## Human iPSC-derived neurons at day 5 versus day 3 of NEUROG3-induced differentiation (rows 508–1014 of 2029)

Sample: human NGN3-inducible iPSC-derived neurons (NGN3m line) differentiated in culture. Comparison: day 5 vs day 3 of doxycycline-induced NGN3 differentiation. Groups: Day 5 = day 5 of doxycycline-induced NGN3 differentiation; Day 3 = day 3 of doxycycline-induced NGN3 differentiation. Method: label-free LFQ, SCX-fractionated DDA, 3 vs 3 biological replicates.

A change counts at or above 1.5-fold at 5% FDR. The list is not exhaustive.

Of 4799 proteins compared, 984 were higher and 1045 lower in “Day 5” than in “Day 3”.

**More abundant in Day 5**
gene,fold change,replicates agreeing
SRCAP,3.1x,3/3
LPCAT1,3.1x,3/3
DBN1,3.1x,3/3
RELA,3.1x,2/2
GRPEL2,3.1x,3/3
ZNF385A,3.1x,3/3
AFAP1,3.1x,3/3
STX12,3x,3/3
ISL1,3x,3/3
SIPA1L2,3x,3/3
ABAT,3x,3/3
EBF1,3x,3/3
CTNNA1,3x,3/3
KIF5C,3x,3/3
MRPL43,2.9x,3/3
PHF20L1,2.9x,3/3
CD99L2,2.9x,3/3
PDP1,2.9x,3/3
RAB4B,2.9x,3/3
ATP2B1,2.9x,3/3
ACTG1,2.9x,3/3
GTF2I,2.9x,3/3
CDYL2,2.9x,3/3
HINT3,2.9x,3/3
APP,2.9x,3/3
SUGP2,2.9x,3/3
IGSF8,2.9x,3/3
S100A10,2.8x,3/3
HSDL1,2.8x,3/3
BASP1,2.8x,3/3
PRXL2A,2.8x,3/3
ARL8A,2.8x,3/3
KALRN,2.8x,3/3
ABCB6,2.8x,3/3
PPP1R18,2.8x,3/3
LLGL1,2.8x,3/3
MVP,2.8x,3/3
GDAP1,2.8x,3/3
PTGES2,2.8x,3/3
BCKDHB,2.8x,3/3
SMARCC2,2.8x,3/3
FYTTD1,2.8x,3/3
LACTB,2.7x,3/3
CADM3,2.7x,3/3
RAB3A,2.7x,3/3
GNA13,2.7x,3/3
GPRIN1,2.7x,3/3
MYEF2,2.7x,3/3
LNPK,2.7x,3/3
TUBB4A,2.7x,3/3
EXOC8,2.7x,3/3
GFM2,2.7x,3/3
TENM3,2.7x,3/3
SEPTIN3,2.7x,3/3
MRPL55,2.7x,3/3
ZNF292,2.7x,3/3
TUBB3,2.7x,3/3
SPTBN2,2.6x,3/3
LGALS3BP,2.6x,3/3
HMGCL,2.6x,3/3
NSA2,2.6x,2/2
ARL6IP5,2.6x,3/3
LRFN1,2.6x,3/3
BRSK2,2.6x,3/3
PSD3,2.6x,3/3
PWWP3A,2.6x,3/3
ALDH2,2.6x,3/3
MECP2,2.6x,3/3
CNNM3,2.6x,3/3
MYO1C,2.6x,3/3
TTC13,2.6x,2/2
IRGQ,2.6x,3/3
ATP1A3,2.6x,3/3
WFS1,2.6x,3/3
NRAS,2.6x,3/3
MTIF2,2.6x,3/3
ADAM10,2.6x,3/3
ARMCX1,2.6x,3/3
GTPBP3,2.6x,2/2
RABL3,2.6x,3/3
MICALL1,2.5x,3/3
ACTR1B,2.5x,3/3
VEZT,2.5x,3/3
FMNL2,2.5x,3/3
ARMCX3,2.5x,3/3
PYGB,2.5x,3/3
BCAR1,2.5x,3/3
FAHD1,2.5x,3/3
ATP6V0A1,2.5x,3/3
ACOX3,2.5x,3/3
JAM3,2.5x,3/3
ASAP1,2.5x,3/3
TMEM192,2.5x,3/3
STX8,2.5x,3/3
MTHFD2,2.5x,3/3
PTPRF,2.5x,3/3
SPG7,2.5x,3/3
SLC25A22,2.5x,3/3
SCD,2.5x,3/3
SEMA4C,2.5x,3/3
DHRS7,2.5x,3/3
RAB2B,2.4x,3/3
CUX1,2.4x,3/3
JAKMIP2,2.4x,3/3
ABHD16A,2.4x,3/3
CD81,2.4x,3/3
ESYT2,2.4x,3/3
PLCL2,2.4x,3/3
NDUFA2,2.4x,3/3
FAM177A1,2.4x,3/3
OSBPL8,2.4x,3/3
GNB1,2.4x,3/3
SLC25A4,2.4x,3/3
CTNND1,2.4x,3/3
LEMD2,2.4x,3/3
KDM5B,2.4x,3/3
ACSL4,2.4x,3/3
CLIP1,2.4x,3/3
GLRX5,2.4x,3/3
HRAS,2.4x,3/3
GRAMD1A,2.4x,3/3
ZNF362,2.4x,3/3
GRK5,2.4x,3/3
SLC39A10,2.4x,3/3
PANX1,2.3x,3/3
CEP192,2.3x,2/2
TRIM13,2.3x,3/3
MDK,2.3x,3/3
ATP1B1,2.3x,3/3
NGFR,2.3x,3/3
SELENOF,2.3x,3/3
RAP2B,2.3x,3/3
MCM3AP,2.3x,3/3
FKBP7,2.3x,3/3
RPUSD3,2.3x,2/2
HIRA,2.3x,3/3
ACOT9,2.3x,3/3
ATP5F1B,2.3x,3/3
CTNNB1,2.3x,3/3
NDUFS3,2.3x,3/3
GAA,2.3x,3/3
TMEM120B,2.3x,3/3
PCK2,2.3x,3/3
CEMIP2,2.2x,3/3
ISCA1,2.2x,3/3
NIPSNAP1,2.2x,3/3
GATD3,2.2x,3/3
DDAH2,2.2x,3/3
LRIF1,2.2x,3/3
CCNY,2.2x,3/3
NBEA,2.2x,3/3
TCAF1,2.2x,3/3
BRD1,2.2x,3/3
ARHGAP35,2.2x,3/3
CORO2A,2.2x,3/3
KMT2A,2.2x,3/3
FBXO2,2.2x,3/3
HP1BP3,2.2x,3/3
TRAK1,2.2x,3/3
AMOT,2.2x,3/3
STX2,2.2x,3/3
CEP170,2.2x,3/3
ADD2,2.2x,3/3
KLC1,2.2x,3/3
RALY,2.2x,3/3
PDK1,2.2x,3/3
CARS2,2.2x,3/3
AKAP17A,2.2x,3/3
G6PD,2.2x,3/3
HECTD4,2.2x,3/3
VANGL2,2.2x,3/3
CBX8,2.2x,3/3
SEC22A,2.2x,2/2
SACS,2.1x,3/3
EIF2AK3,2.1x,3/3
AGTPBP1,2.1x,3/3
PPP1R9B,2.1x,3/3
IDH2,2.1x,3/3
SLC3A2,2.1x,3/3
THBS3,2.1x,3/3
HRC,2.1x,3/3
ECI2,2.1x,3/3
CDC42BPB,2.1x,3/3
NIPSNAP3A,2.1x,3/3
TRIM2,2.1x,3/3
RP2,2.1x,3/3
ESYT1,2.1x,3/3
GNB2,2.1x,3/3
NDUFB8,2.1x,3/3

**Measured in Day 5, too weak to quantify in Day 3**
symbol,replicates detected
SLC25A12,3/3
RIPOR2,3/3
LCOR,3/3
AKAP6,3/3
SYF2,3/3
PEX5L,3/3
LYSMD1,3/3
ABCA3,3/3
UBTD2/UBTD1,3/3
SPOCK3,3/3
SESTD1,3/3
UXS1,3/3
GAB2,3/3
PCDHGB6,3/3
SORBS2,3/3
CNNM4,3/3
PRRT2,3/3
ATRN,3/3
VAT1L,3/3
CHRNB4,3/3
SOX11,3/3
CNTN1,3/3
REEP3,3/3
PNMA1,3/3
SIRT3,3/3
IBA57,3/3
SYNJ1,3/3
SENP7,3/3
PDE2A,3/3
RUSC1,3/3
KCNB2,3/3
SPOUT1,3/3
TMEM260,3/3
ASTN2,3/3
ZNF800,3/3
BRSK1,3/3
MAST1,3/3
OLFM1,3/3
MTCL1,3/3
MOCS1,3/3
TRAF6,3/3

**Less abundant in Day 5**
symbol,fold change,replicates agreeing
ANP32A,2.6x,3/3
RANBP3,2.6x,3/3
NAA15,2.6x,3/3
CDK5RAP2,2.5x,2/2
EIF4H,2.5x,3/3
ADA,2.5x,2/2
KCTD12,2.5x,3/3
PRIM1,2.5x,3/3
EFHD2,2.5x,3/3
CNBP,2.5x,3/3
ZRANB2,2.5x,3/3
DNAJA4,2.5x,2/2
PSAT1,2.5x,3/3
TATDN1,2.5x,3/3
UBE2V2,2.5x,3/3
HPRT1,2.5x,3/3
SEPHS1,2.5x,3/3
PRIM2,2.5x,3/3
ENSA,2.5x,3/3
TCEA1,2.5x,3/3
PAPOLA,2.5x,3/3
CSRP1,2.5x,3/3
SPC24,2.5x,2/2
VIL1,2.4x,2/2
IRF2BP2,2.4x,3/3
SUB1,2.4x,3/3
CCNL2,2.4x,2/2
PPCS,2.4x,3/3
SOD1,2.4x,3/3
WRNIP1,2.4x,3/3
RPE/RPEL1,2.4x,3/3
LARP4,2.4x,3/3
RBP1,2.4x,3/3
SPAG7,2.4x,3/3
ANP32B,2.4x,3/3
ZNF330,2.4x,3/3
THYN1,2.4x,3/3
CARMIL1,2.4x,2/2
PPP4R2,2.4x,3/3
GSTO1,2.4x,3/3
MCM4,2.4x,3/3
S100A13,2.4x,3/3
NCAPH,2.4x,3/3
XRCC4,2.4x,3/3
LACTB2,2.4x,3/3
STXBP2,2.4x,3/3
GSN,2.4x,3/3
HMGB3,2.4x,3/3
EP300,2.4x,3/3
PHLDB2,2.4x,3/3
UBA2,2.4x,3/3
FKBP1A,2.4x,3/3
MSH2,2.4x,3/3
LIMS1/LIMS2,2.4x,3/3
HMGN5,2.4x,3/3
FABP7,2.4x,3/3
MAGI1,2.4x,3/3
F11R,2.4x,3/3
MYL4,2.3x,3/3
FUNDC2,2.3x,2/2
PPP4R3A,2.3x,3/3
ZNF93,2.3x,2/2
NUDC,2.3x,3/3
DRAP1,2.3x,3/3
NT5DC1,2.3x,3/3
AKR1B1,2.3x,3/3
WDR70,2.3x,3/3
MCMBP,2.3x,3/3
TIGAR,2.3x,2/2
BHMT,2.3x,3/3
PGM2,2.3x,3/3
SFN,2.3x,3/3
NCAPD2,2.3x,3/3
SNAP23,2.3x,3/3
CIP2A,2.3x,3/3
AKAP9,2.3x,3/3
SALL1,2.3x,3/3
GPN1,2.3x,3/3
SUGT1,2.3x,3/3
HMGB1/HMGB1P1,2.3x,3/3
UGP2,2.3x,3/3
TRIP13,2.3x,2/2
NAE1,2.3x,3/3
POLR3E,2.3x,3/3
CNOT3,2.3x,3/3
IFT25,2.3x,3/3
APEX1,2.3x,3/3
QRICH1,2.3x,3/3
NAA10,2.3x,3/3
DFFA,2.2x,3/3
SMC4,2.2x,3/3
UBA3,2.2x,3/3
ARMT1,2.2x,3/3
NACA,2.2x,3/3
MDH1,2.2x,3/3
AK4,2.2x,3/3
UBE2R2,2.2x,3/3
HAUS6,2.2x,2/2
FTO,2.2x,3/3
UBL5,2.2x,3/3
RAB3B,2.2x,2/2
LUC7L,2.2x,3/3
UAP1,2.2x,3/3
NBN,2.2x,3/3
EIF4E,2.2x,3/3
EHD4,2.2x,3/3
EIF3E,2.2x,3/3
DR1,2.2x,3/3
FEN1,2.2x,3/3
MOB1B/MOB1A,2.2x,3/3
PPAT,2.2x,3/3
LTV1,2.2x,3/3
PHF6,2.2x,3/3
XPOT,2.2x,3/3
DSP,2.2x,3/3
PRDX6,2.2x,3/3
PPP1R2/PPP1R2B,2.2x,3/3
HSPA2,2.2x,3/3
CZIB,2.2x,3/3
TKT,2.2x,3/3
PTPN11,2.2x,3/3
HTATSF1,2.2x,3/3
ILKAP,2.2x,2/2
LRBA,2.2x,3/3
C12orf57,2.2x,3/3
BOD1L1,2.2x,3/3
YY1,2.2x,3/3
PDLIM1,2.2x,3/3
VCL,2.2x,3/3
PA2G4,2.2x,3/3
CD2AP,2.2x,3/3
MAPKAPK2,2.2x,3/3
BLM,2.2x,2/2
TALDO1,2.1x,3/3
FKBP4,2.1x,3/3
DDX46,2.1x,3/3
EDF1,2.1x,3/3
BTAF1,2.1x,3/3
RFC5,2.1x,3/3
ADSS2,2.1x,3/3
SMARCAD1,2.1x,3/3
PMM2,2.1x,3/3
SPC25,2.1x,3/3
SERBP1,2.1x,3/3
RPS12,2.1x,3/3
YTHDF2,2.1x,3/3
TLE3,2.1x,3/3
HDAC9,2.1x,2/2
RPS19,2.1x,3/3
QSER1,2.1x,3/3
NCL,2.1x,3/3
IPO7,2.1x,3/3
NRDC,2.1x,3/3
PPM1G,2.1x,3/3
PGM1,2.1x,3/3
CHEK2,2.1x,2/2
ANXA3,2.1x,3/3
KIFC1,2.1x,3/3
MSH6,2.1x,3/3
PFAS,2.1x,3/3
SH3GL2,2.1x,3/3
TTC4,2.1x,3/3
CHD1L,2.1x,3/3
CALD1,2.1x,3/3
NME1-NME2,2.1x,3/3
NACC1,2.1x,3/3
BIRC5,2.1x,2/2
NTMT1,2.1x,3/3
CLINT1,2.1x,3/3
ENO1,2.1x,3/3
RPL23A,2.1x,3/3
MRFAP1,2.1x,3/3
IRF2BPL,2.1x,3/3
SNX5,2.1x,3/3
CMBL,2.1x,3/3
RCC2,2.1x,3/3
TXNDC17,2.1x,3/3
KNTC1,2.1x,3/3
EWSR1,2.1x,3/3
DDB1,2.1x,3/3
CDV3,2.1x,3/3
TBPL1,2x,3/3
ZNF622,2x,3/3
FHL1,2x,3/3
EIF3G,2x,3/3
GTF2F1,2x,3/3
BCCIP,2x,3/3
CWF19L1,2x,3/3
DEK,2x,3/3
PIH1D1,2x,3/3

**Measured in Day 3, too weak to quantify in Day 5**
gene name,replicates detected
UBE3C,3/3
ZNHIT6,3/3
MRPS18A,3/3
NCAPG2,3/3
PHKB,3/3
CEP131,3/3
INO80C,3/3
UACA,3/3
YAE1,3/3
FAM111B,3/3
OBSL1,3/3
BOD1,3/3
WRN,3/3
PPP4R3B,3/3
SLFN5,3/3
CRACDL,3/3
KIAA1143,3/3
LRCH3,3/3
PAPOLG,3/3
IQGAP3,3/3
TBP/TBPL2,3/3
ZHX3,3/3
FIGN,3/3
MADD,3/3
TANGO6,3/3
PAN2,3/3
PECR,3/3
PASK,3/3
TOPBP1,3/3
CEP350,3/3
KIAA1671,3/3
CLN5,3/3
MEF2C,3/3
ZC3H8,3/3
CCDC88B,3/3
PXDN,3/3
ERCC5,3/3
PATL1,3/3
PYCARD,3/3
DENND2B,3/3
PVALB,3/3
ATG16L1,3/3
KDM3A,3/3
GTSE1,3/3
BAIAP2L1,3/3
ELF2,3/3
MALT1,3/3
PTPRK,3/3
TLK2,3/3
CCDC91,3/3
CDC7,3/3
CCNB2,3/3
ELL,3/3
FOXP2,3/3
COG1,3/3
SHROOM2,3/3
CHD9,3/3
PTTG1/PTTG2,3/3
GAB1,3/3
ARHGAP19,3/3
HPS3,3/3
CDC45,3/3
TOM1L1,3/3
KLHL4,3/3
BBX,3/3
C1orf52,3/3
EBAG9,3/3
LCP1,3/3
COA3,3/3
GPATCH1,3/3
CCDC174,3/3
STARD13,3/3
EPS8L2,3/3
N4BP2,3/3
AAMDC,3/3
FIGNL1,3/3
STAT5B/STAT5A,3/3
MCUB,3/3
BSDC1,3/3
MTBP,3/3
USP25,3/3
BMP2K,3/3
WDR35,3/3
SGO2,3/3
HYI,3/3
CGN,3/3
CTDSP1,3/3